Glycine max LOC100805950 – S1 motif domain-containing protein [I1LMU3]

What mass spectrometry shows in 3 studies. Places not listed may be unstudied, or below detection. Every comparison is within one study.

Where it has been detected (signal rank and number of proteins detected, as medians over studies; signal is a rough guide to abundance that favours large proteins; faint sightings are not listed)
alternative protein food | rank 570 of 4300 (1 study)
leaf | rank 890 of 7200 (1 study)
miso (microbial community with Glycine max) | rank 730 of 1200 (1 study)